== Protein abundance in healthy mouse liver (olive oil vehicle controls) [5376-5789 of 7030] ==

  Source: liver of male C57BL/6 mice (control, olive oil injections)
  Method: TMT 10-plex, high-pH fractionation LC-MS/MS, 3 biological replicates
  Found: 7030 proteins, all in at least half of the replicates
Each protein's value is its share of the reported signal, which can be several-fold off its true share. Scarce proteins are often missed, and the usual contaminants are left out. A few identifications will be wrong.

  Lama2 [19 ppm]
  Ntmt1 [19 ppm]
  Tnnc2 [19 ppm]
  Lyrm2 [19 ppm]
  Tmem82 [19 ppm]
  Bltp2 [19 ppm]
  Tsc22d1 [19 ppm]
  Khdc4 [19 ppm]
  Myh8 [19 ppm]
  Ig kappa chain V-V region L6 (P01638) [19 ppm]
  Kiaa0513 [19 ppm]
  Ank1 [19 ppm]
  Aatf [19 ppm]
  Cyp26a1 [19 ppm]
  Gnb4 [19 ppm]
  Fbxo38 [19 ppm]
  Prkd2 [19 ppm]
  Naa30 [19 ppm]
  Tram2 [19 ppm]
  Tfb1m [19 ppm]
  Xpo6 [19 ppm]
  Bmi1 [19 ppm]
  Coro2b [19 ppm]
  Mtmr14 [19 ppm]
  Tmcc3 [19 ppm]
  Dcun1d4 [19 ppm]
  Cdhr5 [19 ppm]
  Zrsr2-ps1 [19 ppm]
  Ttc4 [19 ppm]
  Sp3 [19 ppm]
  Churc1 [19 ppm]
  Tma16 [19 ppm]
  Ensa [19 ppm]
  Qsox2 [19 ppm]
  Setd6 [19 ppm]
  Strip1 [19 ppm]
  Tbc1d10a [19 ppm]
  Celf2 [19 ppm]
  Plekha2 [19 ppm]
  Arhgef5 [19 ppm]
  Twsg1 [19 ppm]
  Gtpbp6 [19 ppm]
  Psmg1 [19 ppm]
  Fam135a [19 ppm]
  Smpd3 [19 ppm]
  Degs1 [18 ppm]
  Fcer1g [18 ppm]
  St3gal5 [18 ppm]
  Gpr108 [18 ppm]
  Ksr1 [18 ppm]
  Ints5 [18 ppm]
  Crocc [18 ppm]
  Cnot7 [18 ppm]
  Sgcd [18 ppm]
  Cops7b [18 ppm]
  Bcl2l1 [18 ppm]
  Top1mt [18 ppm]
  Morf4l2 [18 ppm]
  Slc25a40 [18 ppm]
  Agpat5 [18 ppm]
  Cnot6l [18 ppm]
  Casp1 [18 ppm]
  Ocln [18 ppm]
  Cpa3 [18 ppm]
  Cox20 [18 ppm]
  Herpud2 [18 ppm]
  Mlh1 [18 ppm]
  Kdm6a [18 ppm]
  Ubap1 [18 ppm]
  Gtf2h1 [18 ppm]
  S100a4 [18 ppm]
  Ablim2 [18 ppm]
  Rftn1 [18 ppm]
  Actr8 [18 ppm]
  Lbp [18 ppm]
  Pfn2 [18 ppm]
  Stx17 [18 ppm]
  Ssh3 [18 ppm]
  Tnfaip8l1 [18 ppm]
  Nhp2 [18 ppm]
  Banf1 [18 ppm]
  Cep170 [18 ppm]
  Il1rn [18 ppm]
  Ptrhd1 [18 ppm]
  Trim21 [18 ppm]
  Riok1 [18 ppm]
  Bfar [18 ppm]
  Rbsn [18 ppm]
  Syf2 [18 ppm]
  Top2a [18 ppm]
  Med12 [18 ppm]
  Trim2 [18 ppm]
  Dnaja4 [18 ppm]
  Ercc2 [18 ppm]
  Lyst [18 ppm]
  Ptpn3 [18 ppm]
  Tomm20 [18 ppm]
  Aqp8 [18 ppm]
  Slfn5 [18 ppm]
  Smc4 [18 ppm]
  Bola1 [18 ppm]
  Celsr3 [18 ppm]
  Itfg1 [18 ppm]
  Fmnl1 [18 ppm]
  Spint2 [18 ppm]
  Wbp4 [18 ppm]
  Fgr [18 ppm]
  Fbxl15 [18 ppm]
  Ighv1-62-3 [18 ppm]
  Casq1 [18 ppm]
  Fam20b [18 ppm]
  Timd4 [18 ppm]
  Acnat2 [18 ppm]
  Nkiras2 [18 ppm]
  Tyw5 [18 ppm]
  Pdpr [18 ppm]
  Cdc42bpa [18 ppm]
  Sort1 [18 ppm]
  Rexo4 [18 ppm]
  Fkbp10 [18 ppm]
  Erbb3 [18 ppm]
  Ankrd27 [18 ppm]
  Srxn1 [18 ppm]
  Marcks [18 ppm]
  Cd180 [18 ppm]
  Alg3 [17 ppm]
  Polr1c [17 ppm]
  Ocrl [17 ppm]
  Ric8a [17 ppm]
  Camsap3 [17 ppm]
  Tmem59 [17 ppm]
  Atxn1l [17 ppm]
  Ftl1 [17 ppm]
  Rnaseh2a [17 ppm]
  Taf6 [17 ppm]
  Fpgs [17 ppm]
  Kdm5c [17 ppm]
  Pelp1 [17 ppm]
  Rbfox2/Rbfox1/Rbfox3 [17 ppm]
  Lpcat2 [17 ppm]
  Kctd9 [17 ppm]
  Ppp1r18 [17 ppm]
  Adam9 [17 ppm]
  Nat8f5 [17 ppm]
  Pip4p2 [17 ppm]
  Smug1 [17 ppm]
  Pi4k2b [17 ppm]
  Eaf1 [17 ppm]
  Tmem63b [17 ppm]
  Plgrkt [17 ppm]
  Mtfr1l [17 ppm]
  Gpatch11 [17 ppm]
  Nhej1 [17 ppm]
  Adgre1 [17 ppm]
  Prkacb [17 ppm]
  Dnaaf5 [17 ppm]
  Fra10ac1 [17 ppm]
  Mepce [17 ppm]
  Dhrs9 [17 ppm]
  St7/St7l [17 ppm]
  Tmem168 [17 ppm]
  Iqcb1 [17 ppm]
  Adipoq [17 ppm]
  Traf2 [17 ppm]
  Mindy2 [17 ppm]
  Dnajc28 [17 ppm]
  Isca1 [17 ppm]
  Rex1bd [17 ppm]
  Znf593 [17 ppm]
  Dtd1 [17 ppm]
  Hs6st1 [17 ppm]
  Podxl [17 ppm]
  Pstpip2 [17 ppm]
  Ulk3 [17 ppm]
  Tom1l1 [17 ppm]
  Mgst3 [17 ppm]
  Hnf1a [17 ppm]
  Ddx24 [17 ppm]
  Tyms [17 ppm]
  Mpv17l2 [17 ppm]
  Wwp2 [17 ppm]
  Med28 [17 ppm]
  Pagr1a [17 ppm]
  Clec1b [17 ppm]
  Mterf2 [17 ppm]
  Plekhf2 [17 ppm]
  Ccdc134 [17 ppm]
  Mtg1 [17 ppm]
  Slc25a32 [17 ppm]
  Eif2ak3 [17 ppm]
  Myl9 [17 ppm]
  Cept1 [17 ppm]
  Galnt7 [17 ppm]
  Mctp2 [17 ppm]
  Sppl2a [17 ppm]
  Lrrc8c [17 ppm]
  Myl2 [17 ppm]
  Wdr20 [17 ppm]
  Jchain [17 ppm]
  Dmac2 [17 ppm]
  Irs1 [17 ppm]
  Lpxn [17 ppm]
  Med1 [17 ppm]
  Tbl1x [17 ppm]
  Mapkapk3 [17 ppm]
  Sigirr [17 ppm]
  Epha2 [17 ppm]
  Tmem63a [17 ppm]
  Reln [16 ppm]
  Otud6b [16 ppm]
  Parvb [16 ppm]
  Slc6a6 [16 ppm]
  Septin5 [16 ppm]
  Mb [16 ppm]
  Ubxn7 [16 ppm]
  Sap130 [16 ppm]
  Trmt6 [16 ppm]
  Hopx [16 ppm]
  Entpd4 [16 ppm]
  Cdk2ap1/Cdk2ap2 [16 ppm]
  Tifa [16 ppm]
  Uncharacterized protein CXorf38 homolog (Q8C5K5) [16 ppm]
  Alox15 [16 ppm]
  Cdk7 [16 ppm]
  Tmem53 [16 ppm]
  Mtmr2 [16 ppm]
  Sf3b4 [16 ppm]
  Arnt [16 ppm]
  Trip6 [16 ppm]
  Myom3 [16 ppm]
  Pom121 [16 ppm]
  Ntan1 [16 ppm]
  Rnf139 [16 ppm]
  Vps37c [16 ppm]
  Alkbh5 [16 ppm]
  Ppfia2 [16 ppm]
  Rpa2 [16 ppm]
  Kank3 [16 ppm]
  Klhl22 [16 ppm]
  Kat7 [16 ppm]
  Rchy1 [16 ppm]
  Ppp3cb/Ppp3cc [16 ppm]
  Rps27l [16 ppm]
  Nhsl3 [16 ppm]
  Trim33 [16 ppm]
  Aebp1 [16 ppm]
  Cpt1b [16 ppm]
  Atf7 [16 ppm]
  Limd2 [16 ppm]
  C2cd5 [16 ppm]
  Pin1 [16 ppm]
  Septin6 [16 ppm]
  Pxdn [16 ppm]
  Dnajc24 [16 ppm]
  Nbr1 [16 ppm]
  Map7d1 [16 ppm]
  Nup58 [16 ppm]
  Tmed1 [16 ppm]
  Chmp1b2 [16 ppm]
  Kif21b [16 ppm]
  Far1 [16 ppm]
  Snrk [16 ppm]
  Epb41l4b [16 ppm]
  Arl2 [16 ppm]
  Pih1d1 [16 ppm]
  Wdr83 [16 ppm]
  Afap1l1 [16 ppm]
  Ddx51 [16 ppm]
  Dapk2 [16 ppm]
  Sumo1 [16 ppm]
  Adat1 [16 ppm]
  Sap30l [16 ppm]
  Slc7a8 [16 ppm]
  Mybpc2 [16 ppm]
  Utp3 [16 ppm]
  Marveld1 [16 ppm]
  Tmx4 [16 ppm]
  Dph2 [16 ppm]
  Glmn [16 ppm]
  Setdb1 [16 ppm]
  Ptp4a1 [16 ppm]
  Aoc3 [16 ppm]
  Gorab [16 ppm]
  Atpsckmt [15 ppm]
  Trnau1ap [15 ppm]
  Znf609 [15 ppm]
  Ddo [15 ppm]
  Mettl9 [15 ppm]
  Trappc10 [15 ppm]
  B3gat3 [15 ppm]
  Marcksl1 [15 ppm]
  Camlg [15 ppm]
  Axl [15 ppm]
  Kxd1 [15 ppm]
  Derpc [15 ppm]
  Mtfmt [15 ppm]
  Nudt13 [15 ppm]
  Saa4 [15 ppm]
  Slc16a7 [15 ppm]
  Pno1 [15 ppm]
  Orc4 [15 ppm]
  Mknk1 [15 ppm]
  Nedd1 [15 ppm]
  Itgax [15 ppm]
  Dph1 [15 ppm]
  Pltp [15 ppm]
  Ca1 [15 ppm]
  Vsir [15 ppm]
  Phax [15 ppm]
  Plscr3 [15 ppm]
  Gga3 [15 ppm]
  Fam234b [15 ppm]
  Ogfod1 [15 ppm]
  Aspn [15 ppm]
  Crym [15 ppm]
  Nat8f3 [15 ppm]
  Isg20l2 [15 ppm]
  Nsun6 [15 ppm]
  Ddx50 [15 ppm]
  Micall1 [15 ppm]
  Abracl [15 ppm]
  Sh3bp1 [15 ppm]
  Hus1 [15 ppm]
  Alg1 [15 ppm]
  Alox12 [15 ppm]
  Lpin1 [15 ppm]
  Inhbc [15 ppm]
  Fem1aa/Fem1al/Fem1c [15 ppm]
  Trappc2 [15 ppm]
  Ube2d3 [15 ppm]
  Fzd1/Fzd7 [15 ppm]
  Nck2 [15 ppm]
  Etfbkmt [15 ppm]
  Cd44 [15 ppm]
  Phc3 [15 ppm]
  Nr1h3 [15 ppm]
  Rfc2 [15 ppm]
  Ank2 [15 ppm]
  Sec61a2 [15 ppm]
  Nol10 [15 ppm]
  Rabac1 [15 ppm]
  Tmem9b [15 ppm]
  Wdr74 [15 ppm]
  Khdrbs3 [15 ppm]
  Pcmtd2 [15 ppm]
  Rhpn2 [15 ppm]
  UPF0449 protein C19orf25 homolog (Q9D7E4) [15 ppm]
  Insc [15 ppm]
  Zcchc24 [15 ppm]
  Gtf2f1 [15 ppm]
  Wls [15 ppm]
  Cldnd1 [15 ppm]
  Camsap2 [15 ppm]
  Hif1an [15 ppm]
  Taf9b/Taf9 [15 ppm]
  Cep85 [15 ppm]
  Fundc1 [15 ppm]
  Slc10a5 [15 ppm]
  Exoc6b [15 ppm]
  Mta3 [15 ppm]
  Frg1 [15 ppm]
  Igf2bp2 [15 ppm]
  Pex39 [15 ppm]
  Dcp1a [15 ppm]
  Slc38a9 [15 ppm]
  Ccdc97 [15 ppm]
  Rab20 [15 ppm]
  Lrsam1 [15 ppm]
  Mtmr12 [15 ppm]
  Lpl [15 ppm]
  Trim12a [15 ppm]
  Tnfaip1 [15 ppm]
  Arap3 [15 ppm]
  Col3a1 [15 ppm]
  Gpr39 [15 ppm]
  Nop10 [15 ppm]
  Trim26 [15 ppm]
  Ctdnep1 [15 ppm]
  Arhgap6 [15 ppm]
  Cox17 [15 ppm]
  Lmcd1 [15 ppm]
  Smtn [15 ppm]
  Med8 [15 ppm]
  Nudt18 [15 ppm]
  Gna12 [15 ppm]
  Hdac5 [15 ppm]
  Abi2 [14 ppm]
  Inpp4a [14 ppm]
  Parp2 [14 ppm]
  Faim [14 ppm]
  Rps6ka4 [14 ppm]
  Atad2 [14 ppm]
  Snrpg [14 ppm]
  Rpap1 [14 ppm]
  Ppp1r12b [14 ppm]
  Kctd21 [14 ppm]
  Rpp38 [14 ppm]
  Eed [14 ppm]
  Usp36 [14 ppm]
  Foxo1 [14 ppm]
  Agpat1 [14 ppm]
  Ddx28 [14 ppm]
  Wwc2 [14 ppm]
  Tnfaip8 [14 ppm]
  Rogdi [14 ppm]
  Atg4c [14 ppm]
  Slc16a12 [14 ppm]
  Eef1a2 [14 ppm]
  Scamp2 [14 ppm]
  Ddx31 [14 ppm]
  Txnip [14 ppm]
  Map4k4 [14 ppm]
  Fmnl3 [14 ppm]
  Ccn1 [14 ppm]